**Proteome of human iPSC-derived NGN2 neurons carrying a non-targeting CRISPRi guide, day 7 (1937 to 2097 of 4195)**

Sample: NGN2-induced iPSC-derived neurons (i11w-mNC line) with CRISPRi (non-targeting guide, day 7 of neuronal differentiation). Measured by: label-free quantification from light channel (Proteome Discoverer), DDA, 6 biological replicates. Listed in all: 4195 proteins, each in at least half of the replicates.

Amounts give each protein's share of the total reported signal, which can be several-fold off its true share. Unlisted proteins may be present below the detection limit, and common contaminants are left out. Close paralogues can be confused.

{"gene": "NDUFS5", "protein_name": "NADH dehydrogenase [ubiquinone] iron-sulfur protein 5", "abundance (ppm)": 41, "found_in": "6/6"}
{"gene": "JUP", "protein_name": "Junction plakoglobin", "abundance (ppm)": 41, "found_in": "6/6"}
{"gene": "VPS4B", "protein_name": "Vacuolar protein sorting-associated protein 4B", "abundance (ppm)": 41, "found_in": "6/6"}
{"gene": "KLC4", "protein_name": "Kinesin light chain 4", "abundance (ppm)": 41, "found_in": "6/6"}
{"gene": "CTR9", "protein_name": "RNA polymerase-associated protein CTR9 homolog", "abundance (ppm)": 41, "found_in": "6/6"}
{"gene": "NRM", "protein_name": "Nurim", "abundance (ppm)": 41, "found_in": "6/6"}
{"gene": "ZMYND8", "protein_name": "MYND-type zinc finger-containing chromatin reader ZMYND8", "abundance (ppm)": 41, "found_in": "6/6"}
{"gene": "NIT1", "protein_name": "Deaminated glutathione amidase", "abundance (ppm)": 41, "found_in": "6/6"}
{"gene": "TACC2", "protein_name": "Transforming acidic coiled-coil-containing protein 2", "abundance (ppm)": 41, "found_in": "6/6"}
{"gene": "NDRG1", "protein_name": "Protein NDRG1", "abundance (ppm)": 41, "found_in": "6/6"}
{"gene": "TMEM132A", "protein_name": "Transmembrane protein 132A", "abundance (ppm)": 41, "found_in": "6/6"}
{"gene": "CADM2", "protein_name": "Cell adhesion molecule 2", "abundance (ppm)": 41, "found_in": "6/6"}
{"gene": "GSN", "protein_name": "Gelsolin", "abundance (ppm)": 41, "found_in": "6/6"}
{"gene": "FMR1", "protein_name": "Fragile X messenger ribonucleoprotein 1", "abundance (ppm)": 41, "found_in": "6/6"}
{"gene": "NUDT16L1", "protein_name": "Tudor-interacting repair regulator protein", "abundance (ppm)": 41, "found_in": "6/6"}
{"gene": "CTCF", "protein_name": "Transcriptional repressor CTCF", "abundance (ppm)": 41, "found_in": "6/6"}
{"gene": "RPAP3", "protein_name": "RNA polymerase II-associated protein 3", "abundance (ppm)": 41, "found_in": "6/6"}
{"gene": "MCM3", "protein_name": "DNA replication licensing factor MCM3", "abundance (ppm)": 40, "found_in": "6/6"}
{"gene": "ATAD2B", "protein_name": "ATPase family AAA domain-containing protein 2B", "abundance (ppm)": 40, "found_in": "6/6"}
{"gene": "RHOB", "protein_name": "Rho-related GTP-binding protein RhoB", "abundance (ppm)": 40, "found_in": "6/6"}
{"gene": "STK39", "protein_name": "STE20/SPS1-related proline-alanine-rich protein kinase", "abundance (ppm)": 40, "found_in": "6/6"}
{"gene": "MTX2", "protein_name": "Metaxin-2", "abundance (ppm)": 40, "found_in": "6/6"}
{"gene": "MRPL1", "protein_name": "Large ribosomal subunit protein uL1m", "abundance (ppm)": 40, "found_in": "6/6"}
{"gene": "RBM22", "protein_name": "Pre-mRNA-splicing factor RBM22", "abundance (ppm)": 40, "found_in": "6/6"}
{"gene": "RABEP2", "protein_name": "Rab GTPase-binding effector protein 2", "abundance (ppm)": 40, "found_in": "6/6"}
{"gene": "HMOX2", "protein_name": "Heme oxygenase 2", "abundance (ppm)": 40, "found_in": "6/6"}
{"gene": "MRE11", "protein_name": "Double-strand break repair protein MRE11", "abundance (ppm)": 40, "found_in": "6/6"}
{"gene": "PPP1CC", "protein_name": "Serine/threonine-protein phosphatase PP1-gamma catalytic subunit", "abundance (ppm)": 40, "found_in": "6/6"}
{"gene": "ADRM1", "protein_name": "Proteasomal ubiquitin receptor ADRM1", "abundance (ppm)": 40, "found_in": "6/6"}
{"gene": "MFN2", "protein_name": "Mitofusin-2", "abundance (ppm)": 40, "found_in": "6/6"}
{"gene": "WDFY3", "protein_name": "WD repeat and FYVE domain-containing protein 3", "abundance (ppm)": 40, "found_in": "6/6"}
{"gene": "RIC8A", "protein_name": "Chaperone Ric-8A", "abundance (ppm)": 40, "found_in": "6/6"}
{"gene": "GALNS", "protein_name": "N-acetylgalactosamine-6-sulfatase", "abundance (ppm)": 40, "found_in": "6/6"}
{"gene": "PITHD1", "protein_name": "PITH domain-containing protein 1", "abundance (ppm)": 40, "found_in": "6/6"}
{"gene": "ANP32E", "protein_name": "Acidic leucine-rich nuclear phosphoprotein 32 family member E", "abundance (ppm)": 40, "found_in": "6/6"}
{"gene": "PUM3", "protein_name": "Pumilio homolog 3", "abundance (ppm)": 40, "found_in": "6/6"}
{"gene": "SH3GLB2", "protein_name": "Endophilin-B2", "abundance (ppm)": 40, "found_in": "6/6"}
{"gene": "GTF2F1", "protein_name": "General transcription factor IIF subunit 1", "abundance (ppm)": 40, "found_in": "6/6"}
{"gene": "GYS1", "protein_name": "Glycogen [starch] synthase, muscle", "abundance (ppm)": 39, "found_in": "6/6"}
{"gene": "YTHDF2", "protein_name": "YTH domain-containing family protein 2", "abundance (ppm)": 39, "found_in": "6/6"}
{"gene": "EXOSC3", "protein_name": "Exosome complex component RRP40", "abundance (ppm)": 39, "found_in": "6/6"}
{"gene": "CADM3", "protein_name": "Cell adhesion molecule 3", "abundance (ppm)": 39, "found_in": "6/6"}
{"gene": "VPS26A", "protein_name": "Vacuolar protein sorting-associated protein 26A", "abundance (ppm)": 39, "found_in": "6/6"}
{"gene": "PPP4R1", "protein_name": "Serine/threonine-protein phosphatase 4 regulatory subunit 1", "abundance (ppm)": 39, "found_in": "6/6"}
{"gene": "CLUH", "protein_name": "Clustered mitochondria protein homolog", "abundance (ppm)": 39, "found_in": "6/6"}
{"gene": "SSR1", "protein_name": "Translocon-associated protein subunit alpha", "abundance (ppm)": 39, "found_in": "6/6"}
{"gene": "ABHD16A", "protein_name": "Phosphatidylserine lipase ABHD16A", "abundance (ppm)": 39, "found_in": "6/6"}
{"gene": "CARS2", "protein_name": "Probable cysteine--tRNA ligase, mitochondrial", "abundance (ppm)": 39, "found_in": "6/6"}
{"gene": "NOL9", "protein_name": "Polynucleotide 5'-hydroxyl-kinase NOL9", "abundance (ppm)": 39, "found_in": "6/6"}
{"gene": "NDRG3", "protein_name": "Protein NDRG3", "abundance (ppm)": 39, "found_in": "6/6"}
{"gene": "CCDC124", "protein_name": "Coiled-coil domain-containing protein 124", "abundance (ppm)": 39, "found_in": "6/6"}
{"gene": "PUS1", "protein_name": "Pseudouridylate synthase 1 homolog", "abundance (ppm)": 39, "found_in": "6/6"}
{"gene": "RPF2", "protein_name": "Ribosome production factor 2 homolog", "abundance (ppm)": 39, "found_in": "6/6"}
{"gene": "RABL6", "protein_name": "Rab-like protein 6", "abundance (ppm)": 39, "found_in": "6/6"}
{"gene": "DCC", "protein_name": "Netrin receptor DCC", "abundance (ppm)": 39, "found_in": "6/6"}
{"gene": "TBCD", "protein_name": "Tubulin-specific chaperone D", "abundance (ppm)": 39, "found_in": "6/6"}
{"gene": "HSPA2", "protein_name": "Heat shock-related 70 kDa protein 2", "abundance (ppm)": 38, "found_in": "6/6"}
{"gene": "MYDGF", "protein_name": "Myeloid-derived growth factor", "abundance (ppm)": 38, "found_in": "6/6"}
{"gene": "NDUFB6", "protein_name": "NADH dehydrogenase [ubiquinone] 1 beta subcomplex subunit 6", "abundance (ppm)": 38, "found_in": "6/6"}
{"gene": "POGLUT1", "protein_name": "Protein O-glucosyltransferase 1", "abundance (ppm)": 38, "found_in": "6/6"}
{"gene": "NDUFA11", "protein_name": "NADH dehydrogenase [ubiquinone] 1 alpha subcomplex subunit 11", "abundance (ppm)": 38, "found_in": "6/6"}
{"gene": "EBNA1BP2", "protein_name": "Probable rRNA-processing protein EBP2", "abundance (ppm)": 38, "found_in": "6/6"}
{"gene": "UBFD1", "protein_name": "Ubiquitin domain-containing protein UBFD1", "abundance (ppm)": 38, "found_in": "6/6"}
{"gene": "SH3PXD2B", "protein_name": "SH3 and PX domain-containing protein 2B", "abundance (ppm)": 38, "found_in": "6/6"}
{"gene": "STK24", "protein_name": "Serine/threonine-protein kinase 24", "abundance (ppm)": 38, "found_in": "6/6"}
{"gene": "CZIB", "protein_name": "CXXC motif containing zinc binding protein", "abundance (ppm)": 38, "found_in": "6/6"}
{"gene": "AGFG1", "protein_name": "Arf-GAP domain and FG repeat-containing protein 1", "abundance (ppm)": 38, "found_in": "6/6"}
{"gene": "TBRG4", "protein_name": "FAST kinase domain-containing protein 4", "abundance (ppm)": 38, "found_in": "6/6"}
{"gene": "WBP2", "protein_name": "WW domain-binding protein 2", "abundance (ppm)": 38, "found_in": "6/6"}
{"gene": "MRPL39", "protein_name": "Large ribosomal subunit protein mL39", "abundance (ppm)": 38, "found_in": "6/6"}
{"gene": "MTHFD2", "protein_name": "Bifunctional methylenetetrahydrofolate dehydrogenase/cyclohydrolase, mitochondrial", "abundance (ppm)": 38, "found_in": "6/6"}
{"gene": "CRAT", "protein_name": "Carnitine O-acetyltransferase", "abundance (ppm)": 38, "found_in": "6/6"}
{"gene": "RNF2", "protein_name": "E3 ubiquitin-protein ligase RING2", "abundance (ppm)": 38, "found_in": "6/6"}
{"gene": "ATCAY", "protein_name": "Caytaxin", "abundance (ppm)": 38, "found_in": "6/6"}
{"gene": "CHMP4B", "protein_name": "Charged multivesicular body protein 4b", "abundance (ppm)": 38, "found_in": "6/6"}
{"gene": "ARHGEF7", "protein_name": "Rho guanine nucleotide exchange factor 7", "abundance (ppm)": 38, "found_in": "6/6"}
{"gene": "MIF", "protein_name": "Macrophage migration inhibitory factor", "abundance (ppm)": 38, "found_in": "6/6"}
{"gene": "METAP1", "protein_name": "Methionine aminopeptidase 1", "abundance (ppm)": 38, "found_in": "6/6"}
{"gene": "SAR1A", "protein_name": "Small COPII coat GTPase SAR1A", "abundance (ppm)": 38, "found_in": "6/6"}
{"gene": "EXOSC6", "protein_name": "Exosome complex component MTR3", "abundance (ppm)": 38, "found_in": "6/6"}
{"gene": "CLNS1A", "protein_name": "Methylosome subunit pICln", "abundance (ppm)": 38, "found_in": "6/6"}
{"gene": "YTHDC1", "protein_name": "YTH domain-containing protein 1", "abundance (ppm)": 37, "found_in": "6/6"}
{"gene": "FABP3", "protein_name": "Fatty acid-binding protein, heart", "abundance (ppm)": 37, "found_in": "6/6"}
{"gene": "TRIM36", "protein_name": "E3 ubiquitin-protein ligase TRIM36", "abundance (ppm)": 37, "found_in": "6/6"}
{"gene": "CRELD1", "protein_name": "Protein disulfide isomerase CRELD1", "abundance (ppm)": 37, "found_in": "6/6"}
{"gene": "EIF2B4", "protein_name": "Translation initiation factor eIF2B subunit delta", "abundance (ppm)": 37, "found_in": "6/6"}
{"gene": "HSPBP1", "protein_name": "Hsp70-binding protein 1", "abundance (ppm)": 37, "found_in": "6/6"}
{"gene": "TM9SF4", "protein_name": "Transmembrane 9 superfamily member 4", "abundance (ppm)": 37, "found_in": "6/6"}
{"gene": "DARS2", "protein_name": "Aspartate--tRNA ligase, mitochondrial", "abundance (ppm)": 37, "found_in": "6/6"}
{"gene": "PLPBP", "protein_name": "Pyridoxal phosphate homeostasis protein", "abundance (ppm)": 37, "found_in": "6/6"}
{"gene": "EXOC3", "protein_name": "Exocyst complex component 3", "abundance (ppm)": 37, "found_in": "6/6"}
{"gene": "KGD4", "protein_name": "Alpha-ketoglutarate dehydrogenase component 4", "abundance (ppm)": 37, "found_in": "6/6"}
{"gene": "ENOPH1", "protein_name": "Enolase-phosphatase E1", "abundance (ppm)": 37, "found_in": "6/6"}
{"gene": "SUN2", "protein_name": "SUN domain-containing protein 2", "abundance (ppm)": 37, "found_in": "6/6"}
{"gene": "AGPAT1", "protein_name": "1-acyl-sn-glycerol-3-phosphate acyltransferase alpha", "abundance (ppm)": 37, "found_in": "6/6"}
{"gene": "CTSA", "protein_name": "Lysosomal protective protein", "abundance (ppm)": 37, "found_in": "6/6"}
{"gene": "ARL1", "protein_name": "ADP-ribosylation factor-like protein 1", "abundance (ppm)": 36, "found_in": "6/6"}
{"gene": "CAPN2", "protein_name": "Calpain-2 catalytic subunit", "abundance (ppm)": 36, "found_in": "6/6"}
{"gene": "MYADM", "protein_name": "Myeloid-associated differentiation marker", "abundance (ppm)": 36, "found_in": "6/6"}
{"gene": "MRPS23", "protein_name": "Small ribosomal subunit protein mS23", "abundance (ppm)": 36, "found_in": "6/6"}
{"gene": "TUBG1", "protein_name": "Tubulin gamma-1 chain", "abundance (ppm)": 36, "found_in": "6/6"}
{"gene": "RRP1B", "protein_name": "Ribosomal RNA processing protein 1 homolog B", "abundance (ppm)": 36, "found_in": "6/6"}
{"gene": "PPIP5K2", "protein_name": "Inositol hexakisphosphate and diphosphoinositol-pentakisphosphate kinase 2", "abundance (ppm)": 36, "found_in": "6/6"}
{"gene": "MAP2K4", "protein_name": "Dual specificity mitogen-activated protein kinase kinase 4", "abundance (ppm)": 36, "found_in": "6/6"}
{"gene": "RUNDC3A", "protein_name": "RUN domain-containing protein 3A", "abundance (ppm)": 36, "found_in": "6/6"}
{"gene": "WDR3", "protein_name": "WD repeat-containing protein 3", "abundance (ppm)": 36, "found_in": "6/6"}
{"gene": "MRPS34", "protein_name": "Small ribosomal subunit protein mS34", "abundance (ppm)": 36, "found_in": "6/6"}
{"gene": "ARHGEF12", "protein_name": "Rho guanine nucleotide exchange factor 12", "abundance (ppm)": 36, "found_in": "6/6"}
{"gene": "RASA1", "protein_name": "Ras GTPase-activating protein 1", "abundance (ppm)": 36, "found_in": "6/6"}
{"gene": "SRPK2", "protein_name": "SRSF protein kinase 2", "abundance (ppm)": 36, "found_in": "6/6"}
{"gene": "NIPSNAP3A", "protein_name": "Protein NipSnap homolog 3A", "abundance (ppm)": 36, "found_in": "6/6"}
{"gene": "LAMA5", "protein_name": "Laminin subunit alpha-5", "abundance (ppm)": 36, "found_in": "6/6"}
{"gene": "INPP5F", "protein_name": "Phosphatidylinositide phosphatase SAC2", "abundance (ppm)": 36, "found_in": "6/6"}
{"gene": "PRPF31", "protein_name": "U4/U6 small nuclear ribonucleoprotein Prp31", "abundance (ppm)": 36, "found_in": "6/6"}
{"gene": "NOSIP", "protein_name": "Nitric oxide synthase-interacting protein", "abundance (ppm)": 36, "found_in": "6/6"}
{"gene": "FYTTD1", "protein_name": "UAP56-interacting factor", "abundance (ppm)": 36, "found_in": "6/6"}
{"gene": "ERC1", "protein_name": "ELKS/Rab6-interacting/CAST family member 1", "abundance (ppm)": 36, "found_in": "6/6"}
{"gene": "SBF1", "protein_name": "Myotubularin-related protein 5", "abundance (ppm)": 36, "found_in": "6/6"}
{"gene": "GOLGA2", "protein_name": "Golgin subfamily A member 2", "abundance (ppm)": 35, "found_in": "6/6"}
{"gene": "SKIC3", "protein_name": "Superkiller complex protein 3", "abundance (ppm)": 35, "found_in": "6/6"}
{"gene": "BPGM", "protein_name": "Bisphosphoglycerate mutase", "abundance (ppm)": 35, "found_in": "6/6"}
{"gene": "ATP1A2", "protein_name": "Sodium/potassium-transporting ATPase subunit alpha-2", "abundance (ppm)": 35, "found_in": "6/6"}
{"gene": "GAR1", "protein_name": "H/ACA ribonucleoprotein complex subunit 1", "abundance (ppm)": 35, "found_in": "6/6"}
{"gene": "RPLP1", "protein_name": "Large ribosomal subunit protein P1", "abundance (ppm)": 35, "found_in": "6/6"}
{"gene": "SRC", "protein_name": "Proto-oncogene tyrosine-protein kinase Src", "abundance (ppm)": 35, "found_in": "6/6"}
{"gene": "PRCP", "protein_name": "Lysosomal Pro-X carboxypeptidase", "abundance (ppm)": 35, "found_in": "6/6"}
{"gene": "STMN2", "protein_name": "Stathmin-2", "abundance (ppm)": 35, "found_in": "6/6"}
{"gene": "VPS16", "protein_name": "Vacuolar protein sorting-associated protein 16 homolog", "abundance (ppm)": 35, "found_in": "6/6"}
{"gene": "RPRD1B", "protein_name": "Regulation of nuclear pre-mRNA domain-containing protein 1B", "abundance (ppm)": 35, "found_in": "6/6"}
{"gene": "MLYCD", "protein_name": "Malonyl-CoA decarboxylase, mitochondrial", "abundance (ppm)": 35, "found_in": "6/6"}
{"gene": "DCTN6", "protein_name": "Dynactin subunit 6", "abundance (ppm)": 35, "found_in": "6/6"}
{"gene": "MICOS13", "protein_name": "MICOS complex subunit MIC13", "abundance (ppm)": 35, "found_in": "6/6"}
{"gene": "ISOC1", "protein_name": "Isochorismatase domain-containing protein 1", "abundance (ppm)": 35, "found_in": "6/6"}
{"gene": "RAD23A", "protein_name": "UV excision repair protein RAD23 homolog A", "abundance (ppm)": 35, "found_in": "6/6"}
{"gene": "CERS6", "protein_name": "Ceramide synthase 6", "abundance (ppm)": 35, "found_in": "6/6"}
{"gene": "WDR48", "protein_name": "WD repeat-containing protein 48", "abundance (ppm)": 35, "found_in": "6/6"}
{"gene": "PDXK", "protein_name": "Pyridoxal kinase", "abundance (ppm)": 35, "found_in": "6/6"}
{"gene": "GRIPAP1", "protein_name": "GRIP1-associated protein 1", "abundance (ppm)": 35, "found_in": "6/6"}
{"gene": "GEMIN5", "protein_name": "Gem-associated protein 5", "abundance (ppm)": 35, "found_in": "6/6"}
{"gene": "PRPF3", "protein_name": "U4/U6 small nuclear ribonucleoprotein Prp3", "abundance (ppm)": 35, "found_in": "6/6"}
{"gene": "TES", "protein_name": "Testin", "abundance (ppm)": 35, "found_in": "6/6"}
{"gene": "NDUFAF3", "protein_name": "NADH dehydrogenase [ubiquinone] 1 alpha subcomplex assembly factor 3", "abundance (ppm)": 34, "found_in": "6/6"}
{"gene": "SAR1B", "protein_name": "Small COPII coat GTPase SAR1B", "abundance (ppm)": 34, "found_in": "6/6"}
{"gene": "MRPS21", "protein_name": "Small ribosomal subunit protein bS21m", "abundance (ppm)": 34, "found_in": "6/6"}
{"gene": "LDB1", "protein_name": "LIM domain-binding protein 1", "abundance (ppm)": 34, "found_in": "6/6"}
{"gene": "MAP7D1", "protein_name": "MAP7 domain-containing protein 1", "abundance (ppm)": 34, "found_in": "6/6"}
{"gene": "DUSP3", "protein_name": "Dual specificity protein phosphatase 3", "abundance (ppm)": 34, "found_in": "6/6"}
{"gene": "LSAMP", "protein_name": "Limbic system-associated membrane protein", "abundance (ppm)": 34, "found_in": "6/6"}
{"gene": "SRPRA", "protein_name": "Signal recognition particle receptor subunit alpha", "abundance (ppm)": 34, "found_in": "6/6"}
{"gene": "RBX1", "protein_name": "E3 ubiquitin-protein ligase RBX1", "abundance (ppm)": 34, "found_in": "6/6"}
{"gene": "XAB2", "protein_name": "Pre-mRNA-splicing factor SYF1", "abundance (ppm)": 34, "found_in": "6/6"}
{"gene": "MRPL11", "protein_name": "Large ribosomal subunit protein uL11m", "abundance (ppm)": 34, "found_in": "6/6"}
{"gene": "BUD31", "protein_name": "Protein BUD31 homolog", "abundance (ppm)": 34, "found_in": "6/6"}
{"gene": "CHD7", "protein_name": "Chromodomain-helicase-DNA-binding protein 7", "abundance (ppm)": 34, "found_in": "6/6"}
{"gene": "NDUFB4", "protein_name": "NADH dehydrogenase [ubiquinone] 1 beta subcomplex subunit 4", "abundance (ppm)": 34, "found_in": "6/6"}
{"gene": "PPP6R3", "protein_name": "Serine/threonine-protein phosphatase 6 regulatory subunit 3", "abundance (ppm)": 34, "found_in": "6/6"}
{"gene": "ZMYM2", "protein_name": "Zinc finger MYM-type protein 2", "abundance (ppm)": 34, "found_in": "6/6"}
{"gene": "SSTR2", "protein_name": "Somatostatin receptor type 2", "abundance (ppm)": 34, "found_in": "5/6"}
{"gene": "TPPP", "protein_name": "Tubulin polymerization-promoting protein", "abundance (ppm)": 34, "found_in": "6/6"}
{"gene": "MRPL22", "protein_name": "Large ribosomal subunit protein uL22m", "abundance (ppm)": 34, "found_in": "6/6"}
{"gene": "PDE12", "protein_name": "2',5'-phosphodiesterase 12", "abundance (ppm)": 34, "found_in": "6/6"}